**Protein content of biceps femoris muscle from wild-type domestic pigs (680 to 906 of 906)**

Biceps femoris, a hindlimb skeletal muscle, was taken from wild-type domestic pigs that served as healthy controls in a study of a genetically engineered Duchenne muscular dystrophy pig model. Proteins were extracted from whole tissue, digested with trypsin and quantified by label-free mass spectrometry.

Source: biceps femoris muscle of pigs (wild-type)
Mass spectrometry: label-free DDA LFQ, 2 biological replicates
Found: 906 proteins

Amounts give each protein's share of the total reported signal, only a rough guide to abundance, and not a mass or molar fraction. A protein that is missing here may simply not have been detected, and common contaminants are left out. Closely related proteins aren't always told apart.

NADH dehydrogenase (XP_005672502.2): 8.5 ppm; maleylacetoacetate isomerase isoform X3 (XP_020953926.1): 8.4 ppm; growth factor receptor-bound protein 2 (NP_001131100.1): 8.4 ppm; tetranectin (XP_005669508.1): 8.4 ppm; talin-1 isoform X5 (XP_020921358.1): 8.4 ppm; Succinate dehydrogenase cytochrome b560 subunit, mitochondrial (SDHC): 8.4 ppm; polyadenylate-binding protein 4 isoform X11 (XP_013854647.1): 8.3 ppm; barrier-to-autointegration factor (XP_005660730.1): 8.3 ppm; isochorismatase domain-containing protein 2 isoform X1 (XP_020950699.1): 8.3 ppm; adipocyte plasma membrane-associated protein (XP_001927122.3): 8.2 ppm; Dolichyl-diphosphooligosaccharide--protein glycosyltransferase 48 kDa subunit (DDOST): 8.2 ppm; eukaryotic translation initiation factor 6 isoform X1 (XP_020932933.1): 8.2 ppm; 60S ribosomal protein L36 (NP_001231616.1): 8.1 ppm; cullin-5 isoform X2 (XP_020918398.1): 8.1 ppm; Low molecular weight phosphotyrosine protein phosphatase (ACP1): 8 ppm; prefoldin subunit 5 (XP_005652622.1): 8 ppm; XP_003123372.1: 8 ppm; D-3-phosphoglycerate dehydrogenase (PHGDH): 7.9 ppm; 40S ribosomal protein S11 (NP_001230999.1): 7.9 ppm; transmembrane protein 109 (XP_003122718.1): 7.9 ppm; NADH dehydrogenase (XP_003124094.3): 7.8 ppm.
Annexin A4 (ANXA4): 7.6 ppm; proteasome subunit beta type-3 (NP_001138374.1): 7.5 ppm; Spliceosome RNA helicase DDX39B (DDX39B): 7.5 ppm; aspartyl aminopeptidase isoform X1 (XP_020930183.1): 7.3 ppm; NADH-ubiquinone oxidoreductase chain 4 (MT-ND4): 7.3 ppm; transmembrane emp24 domain-containing protein 10 (XP_001926746.1): 7.3 ppm; COP9 signalosome complex subunit 4 (COPS4): 7.2 ppm; peptidyl-prolyl cis-trans isomerase B (XP_020949539.1): 7.2 ppm; mitochondrial fission 1 protein (XP_020941922.1): 7.2 ppm; quinone oxidoreductase isoform X1 (XP_020949263.1): 7.1 ppm; heterogeneous nuclear ribonucleoprotein A3 isoform X5 (XP_020930797.1): 7.1 ppm; 26S protease regulatory subunit 7 (NP_001231937.1): 7.1 ppm; proteasome subunit beta type-2 (XP_020951579.1): 7 ppm; flavin reductase (NADPH) (XP_003355965.1): 7 ppm; Small ribosomal subunit protein eS21 (RPS21): 7 ppm; dynein light chain 1, cytoplasmic (NP_001182043.1): 6.9 ppm; 26S protease regulatory subunit 6B (XP_020950042.1): 6.9 ppm; alpha-sarcoglycan precursor (NP_001137594.1): 6.9 ppm; heat shock protein beta-8 (XP_001929620.1): 6.9 ppm; NADH dehydrogenase (XP_020931513.1): 6.9 ppm; protein ADP-ribosylarginine hydrolase-like protein 1 isoform X1 (XP_003357957.2): 6.8 ppm.
microsomal glutathione S-transferase 3 isoform X1 (XP_013852265.1): 6.8 ppm; delta-1-pyrroline-5-carboxylate dehydrogenase, mitochondrial (NP_001239142.1): 6.8 ppm; ras-related protein Rab-2A (XP_001926739.2): 6.8 ppm; dihydropyrimidinase-related protein 2 isoform X2 (XP_020929234.1): 6.8 ppm; synaptophysin-like protein 1 (XP_020919174.1): 6.8 ppm; alpha-1-syntrophin (XP_003359993.1): 6.7 ppm; triadin isoform X2 (XP_020944390.1): 6.7 ppm; transcription factor BTF3 (NP_001231927.1): 6.6 ppm; alpha-aminoadipic semialdehyde dehydrogenase (XP_013850523.2): 6.6 ppm; 26S proteasome non-ATPase regulatory subunit 1 (XP_001925937.3): 6.6 ppm; cytochrome b-c1 complex subunit 9 (NP_001123450.1): 6.5 ppm; heterogeneous nuclear ribonucleoprotein H isoform X7 (XP_020939989.1): 6.5 ppm; leucine-rich PPR motif-containing protein, mitochondrial (XP_003125231.4): 6.4 ppm; protein phosphatase 1 regulatory subunit 7 (NP_001230831.1): 6.4 ppm; ATP-dependent RNA helicase DDX3X (NP_001233132.1): 6.4 ppm; Platelet-activating factor acetylhydrolase IB subunit alpha (PAFAH1B1): 6.4 ppm; eukaryotic translation initiation factor 4 gamma 1 isoform X17 (XP_020924272.1): 6.4 ppm; NADH dehydrogenase (NP_001138314.1): 6.4 ppm; laminin subunit alpha-4 (XP_013848215.2): 6.3 ppm; histone-lysine N-methyltransferase 2A isoform X4 (XP_020918573.1): 6.3 ppm; 60S ribosomal protein L3-like isoform X3 (XP_020942451.1): 6.2 ppm.
26S protease regulatory subunit 4 (NP_001231080.1): 6.2 ppm; alanine aminotransferase 1 isoform X4 (XP_020946138.1): 6.1 ppm; protein SET isoform X2 (XP_020927695.1): 6 ppm; Dihydropteridine reductase (QDPR): 6 ppm; cysteine and glycine-rich protein 1 (XP_003357724.1): 5.9 ppm; copper transport protein ATOX1 (NP_001161113.1): 5.9 ppm; 40S ribosomal protein S3a (NP_001131091.1): 5.8 ppm; cytochrome b5 reductase 1 isoform X1 (XP_005668066.2): 5.8 ppm; Cathepsin B (CTSB): 5.8 ppm; receptor expression-enhancing protein 5 (XP_003480935.1): 5.8 ppm; sorting and assembly machinery component 50 homolog isoform X2 (XP_020947063.1): 5.7 ppm; nidogen-2 isoform X2 (XP_020957580.1): 5.7 ppm; muscular LMNA-interacting protein isoform X22 (XP_020954198.1): 5.6 ppm; NADH dehydrogenase (NP_001231853.1): 5.6 ppm; 28S ribosomal protein S36, mitochondrial (XP_003134070.2): 5.5 ppm; Large ribosomal subunit protein eL32 (RPL32): 5.5 ppm; 26S proteasome non-ATPase regulatory subunit 12 (XP_003483009.1): 5.5 ppm; heterogeneous nuclear ribonucleoprotein F (XP_020929556.1): 5.4 ppm; Aldo-keto reductase family 1 member A1 (AKR1A1): 5.4 ppm; annexin A11 isoform X2 (XP_005671204.1): 5.4 ppm; 40S ribosomal protein S24 isoform X5 (XP_003359292.1): 5.4 ppm.
Dolichyl-diphosphooligosaccharide--protein glycosyltransferase subunit 2 (RPN2): 5.3 ppm; PRA1 family protein 3 (ARL6IP5): 5.3 ppm; mitogen-activated protein kinase kinase kinase MLT isoform X2 (XP_020930861.1): 5.3 ppm; Caveolin-1 (CAV1): 5.2 ppm; calumenin isoform X1 (XP_003484071.1): 5.2 ppm; transketolase (NP_001106151.1): 5.1 ppm; beta-taxilin isoform X1 (XP_003121223.2): 5.1 ppm; prefoldin subunit 6 (NP_001172109.1): 5 ppm; twinfilin-2 (XP_013837221.1): 5 ppm; talin-2 isoform X6 (XP_020949999.1): 5 ppm; collagen alpha-1(V) chain precursor (NP_001014971.1): 4.9 ppm; ubiquinone biosynthesis O-methyltransferase, mitochondrial isoform X2 (XP_020945963.1): 4.9 ppm; guanine nucleotide-binding protein G(I)/G(S)/G(T) subunit beta-1 (XP_020953154.1): 4.8 ppm; Myosin regulatory light polypeptide 9 (MYL9): 4.8 ppm; 26S proteasome non-ATPase regulatory subunit 2 (NP_001230406.1): 4.8 ppm; pyruvate kinase PKM isoform X8 (XP_020954784.1): 4.8 ppm; heterogeneous nuclear ribonucleoprotein L (XP_020950008.1): 4.8 ppm; tenascin-X isoform X12 (XP_020953997.1): 4.7 ppm; spectrin beta chain, non-erythrocytic 1 isoform X1 (XP_020943881.1): 4.7 ppm; NADH-ubiquinone oxidoreductase chain 5 (MT-ND5): 4.7 ppm; Vesicle-associated membrane protein-associated protein B (VAPB): 4.7 ppm.
alpha-soluble NSF attachment protein (NP_001231313.1): 4.7 ppm; prostaglandin reductase 2 isoform X2 (XP_020955157.1): 4.6 ppm; pyruvate carboxylase, mitochondrial (NP_999514.1): 4.6 ppm; ubiquitin-conjugating enzyme E2 K (NP_001072139.1): 4.6 ppm; UBX domain-containing protein 1 (XP_005660847.1): 4.6 ppm; xaa-Pro dipeptidase (XP_005653330.2): 4.6 ppm; membrane-associated progesterone receptor component 2 (NP_001090990.2): 4.5 ppm; NSFL1 cofactor p47 (NP_001231372.1): 4.4 ppm; Large ribosomal subunit protein eL21 (RPL21): 4.4 ppm; 1,2-dihydroxy-3-keto-5-methylthiopentene dioxygenase (NP_001230627.1): 4.4 ppm; glucose-6-phosphate exchanger SLC37A4 isoform X6 (XP_020957708.1): 4.3 ppm; 6-phosphogluconate dehydrogenase, decarboxylating (XP_003127605.2): 4.3 ppm; NADH-ubiquinone oxidoreductase chain 1 (MT-ND1): 4.3 ppm; mitochondrial pyruvate carrier 1 (NP_001231793.1): 4.3 ppm; eukaryotic translation initiation factor 3 subunit F (XP_020917931.1): 4.3 ppm; eukaryotic translation initiation factor 5 (XP_020937324.1): 4.2 ppm; mitochondrial pyruvate carrier 2 (XP_003355118.1): 4.2 ppm; uncharacterized protein LOC100157017 isoform X3 (XP_020951997.1): 4.2 ppm; heterogeneous nuclear ribonucleoprotein D0 isoform X4 (XP_020957544.1): 4.2 ppm; 60S ribosomal protein L24 (XP_003132745.1): 4.1 ppm; nuclease-sensitive element-binding protein 1 (XP_020952581.1): 4.1 ppm.
peptidyl-prolyl cis-trans isomerase NIMA-interacting 1 (NP_001231300.1): 4.1 ppm; Serine/threonine-protein kinase OSR1 (OXSR1): 4 ppm; serum deprivation-response protein (XP_005652497.1): 4 ppm; proline-rich basic protein 1 (XP_020940527.1): 4 ppm; proteasome subunit beta type-6 (NP_001138398.2): 4 ppm; Serine/threonine-protein phosphatase 2A 55 kDa regulatory subunit B alpha isoform (PPP2R2A): 3.9 ppm; 26S proteasome non-ATPase regulatory subunit 6 (XP_020924841.1): 3.9 ppm; 26S proteasome non-ATPase regulatory subunit 14 (XP_013839642.1): 3.8 ppm; fermitin family homolog 2 isoform X4 (XP_020957784.1): 3.8 ppm; myristoylated alanine-rich C-kinase substrate (XP_020947160.1): 3.8 ppm; delta(3,5)-Delta(2,4)-dienoyl-CoA isomerase, mitochondrial isoform X2 (XP_020949269.1): 3.7 ppm; Small COPII coat GTPase SAR1A (SAR1A): 3.7 ppm; Fat storage-inducing transmembrane protein 1 (FITM1): 3.7 ppm; elongin-C (XP_020944849.1): 3.7 ppm; COP9 signalosome complex subunit 2 (NP_001098771.1): 3.6 ppm; echinoderm microtubule-associated protein-like 1 isoform X7 (XP_020955357.1): 3.6 ppm; lysine--tRNA ligase isoform X2 (XP_003126904.2): 3.6 ppm; malignant T-cell-amplified sequence 1 (XP_003482893.1): 3.5 ppm; surfeit locus protein 4 (XP_020926787.1): 3.5 ppm; 40S ribosomal protein S27-like (XP_003480386.1): 3.5 ppm; dystrobrevin alpha isoform X14 (XP_020951918.1): 3.5 ppm.
Integrin beta-1-binding protein 2 (ITGB1BP2): 3.5 ppm; protein FAM162A (NP_001230502.1): 3.5 ppm; adenylyl cyclase-associated protein 1 isoform X1 (XP_020951657.1): 3.5 ppm; atlastin-2 isoform X9 (XP_020943278.1): 3.4 ppm; Metaxin-2 (MTX2): 3.4 ppm; Short-chain specific acyl-CoA dehydrogenase, mitochondrial (ACADS): 3.4 ppm; very-long-chain (3R)-3-hydroxyacyl-CoA dehydratase 1 (XP_013835687.2): 3.3 ppm; splicing factor, proline- and glutamine-rich isoform X1 (XP_020951556.1): 3.3 ppm; UPF0587 protein C1orf123 homolog (XP_003128033.2): 3.2 ppm; ribose-phosphate pyrophosphokinase 1 (XP_003135349.1): 3.2 ppm; alpha-1-antichymotrypsin 2 precursor (NP_998952.1): 3.2 ppm; proteasome subunit beta type-5 (XP_001924480.2): 3.1 ppm; capZ-interacting protein isoform X1 (XP_020944172.1): 3.1 ppm; NAD(P)H-hydrate epimerase (NAXE): 3.1 ppm; fatty aldehyde dehydrogenase isoform X2 (XP_003132080.1): 3.1 ppm; 26S proteasome non-ATPase regulatory subunit 3 (XP_003131544.1): 3.1 ppm; Acylamino-acid-releasing enzyme (APEH): 3.1 ppm; ATP-dependent RNA helicase A isoform X1 (XP_020919438.1): 3 ppm; actin-related protein 3 (NP_001127815.1): 3 ppm; ecto-ADP-ribosyltransferase 3 isoform X2 (XP_020956054.1): 3 ppm; chloride intracellular channel protein 1 (XP_020954121.1): 3 ppm.
Protein S100-A11 (S100A11): 3 ppm; methylthioribose-1-phosphate isomerase (XP_003123394.3): 2.9 ppm; transforming protein RhoA isoform X1 (XP_020924181.1): 2.9 ppm; methionine-R-sulfoxide reductase B3 isoform X2 (XP_020947616.1): 2.9 ppm; Complement factor B (CFB): 2.9 ppm; tripartite motif-containing protein 54 (NP_001231288.1): 2.9 ppm; Dynactin subunit 2 (DCTN2): 2.9 ppm; saccharopine dehydrogenase-like oxidoreductase (NP_001231318.1): 2.9 ppm; C-type mannose receptor 2 (XP_020923800.1): 2.9 ppm; eukaryotic translation initiation factor 4E isoform X2 (XP_003129362.1): 2.8 ppm; protein disulfide-isomerase A4 precursor (NP_001254763.1): 2.8 ppm; Inositol monophosphatase 1 (IMPA1): 2.8 ppm; basal cell adhesion molecule isoform X1 (XP_003481932.1): 2.6 ppm; cerebral dopamine neurotrophic factor (XP_003130787.1): 2.6 ppm; ATP-citrate synthase isoform X2 (XP_020921687.1): 2.6 ppm; MICOS complex subunit MIC13 (MICOS13): 2.6 ppm; alpha-protein kinase 3 (XP_020954559.1): 2.6 ppm; thiosulfate sulfurtransferase isoform X2 (XP_005663867.1): 2.5 ppm; tripeptidyl-peptidase 2 isoform X7 (XP_020921548.1): 2.5 ppm; inositol monophosphatase 2 (XP_020951703.1): 2.5 ppm; unconventional myosin-Ic isoform X6 (XP_005657073.1): 2.5 ppm.
transgelin-2 (XP_020945244.1): 2.5 ppm; tropomyosin alpha-3 chain isoform X13 (XP_005663429.1): 2.5 ppm; ribosomal protein S6 kinase alpha-3 isoform X1 (XP_020936002.1): 2.5 ppm; NADH dehydrogenase (XP_003132594.1): 2.4 ppm; basic leucine zipper and W2 domain-containing protein 2 isoform X1 (XP_020957696.1): 2.4 ppm; myosin-10 (XP_020923522.1): 2.4 ppm; aflatoxin B1 aldehyde reductase member 2 (NP_001230751.1): 2.4 ppm; guanine nucleotide-binding protein G(s) subunit alpha isoform g (NP_001165456.1): 2.3 ppm; cdc42-interacting protein 4 isoform X1 (XP_005654787.1): 2.3 ppm; ras-related protein Rab-5B (XP_020947456.1): 2.3 ppm; dehydrogenase/reductase SDR family member 7B isoform X2 (XP_020923708.1): 2.2 ppm; calcium-binding protein 39 (XP_020931393.1): 2.2 ppm; coiled-coil-helix-coiled-coil-helix domain-containing protein 2 (XP_003124496.1): 2.2 ppm; monocarboxylate transporter 4 (XP_020922027.1): 2.1 ppm; mitogen-activated protein kinase 14 isoform X2 (XP_003356663.1): 2.1 ppm; serine/threonine-protein phosphatase PP1-gamma catalytic subunit (NP_001038025.1): 2.1 ppm; omega-amidase NIT2 (NP_001231271.1): 2.1 ppm; eukaryotic translation initiation factor 3 subunit E (XP_020944686.1): 2.1 ppm; ceruloplasmin precursor (NP_001254623.2): 2 ppm; cytosolic 5-nucleotidase 1A (XP_020951648.1): 2 ppm; laforin isoform X1 (XP_001927667.1): 2 ppm.
dual specificity mitogen-activated protein kinase kinase 6 isoform X1 (XP_013836270.1): 2 ppm; protein arginine N-methyltransferase 1 isoform X2 (XP_003356047.1): 1.9 ppm; ras-related protein Rab-21 (XP_003481707.1): 1.9 ppm; cathepsin D precursor (NP_001032810.1): 1.8 ppm; probable aminopeptidase NPEPL1 (NP_001116620.1): 1.8 ppm; leucine-rich repeat-containing protein 20 (XP_005657461.1): 1.8 ppm; ubiquinone biosynthesis monooxygenase COQ6, mitochondrial (XP_001929141.1): 1.7 ppm; biliverdin reductase A (XP_020934310.1): 1.6 ppm; kelch-like protein 31 (XP_001929666.1): 1.4 ppm; tolloid-like protein 1 isoform X1 (XP_020956940.1): 1.4 ppm; polypeptide N-acetylgalactosaminyltransferase 2 isoform X5 (XP_020929198.1): 1.3 ppm; 5-demethoxyubiquinone hydroxylase, mitochondrial isoform X2 (XP_020942201.1): 1.2 ppm; carbonic anhydrase 14 isoform X3 (XP_020945576.1): 1.2 ppm; serine/threonine-protein kinase Nek7 isoform X2 (XP_020920147.1): 1 ppm; serine/arginine-rich splicing factor 3 (XP_020954305.1): 0.93 ppm; FRAS1-related extracellular matrix protein 2 (XP_020920877.1): 0.86 ppm; mitochondrial carnitine/acylcarnitine carrier protein (XP_003483226.1): 0.53 ppm.